PA1654 Probable aminotransferase, Pseudomonas aeruginosa

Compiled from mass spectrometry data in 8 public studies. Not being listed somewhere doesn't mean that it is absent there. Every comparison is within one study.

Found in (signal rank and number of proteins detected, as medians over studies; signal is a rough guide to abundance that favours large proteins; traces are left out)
- cultured cells; #950 of 3100 (6 studies, 460 to 2000)
- cultured cells (Pseudomonas aeruginosa with Pseudomonas phage WCHPA-P1); #1200 of 3400 (1 study)
- intracellular in epithelial cells (Pseudomonas aeruginosa with Homo sapiens); #1400 of 4200 (1 study)
- cultured cells (Pseudomonas aeruginosa with Pseudomonas phage phiKZ); #1400 of 3000 (2 studies, 1100 to 1600)

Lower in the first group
- Pseudomonas aeruginosa clinical isolate LESB58 grown in cation-adjusted Mueller-Hinton broth; hydrogen peroxide (2 h) vs untreated 2 h control: 2-fold (n=4)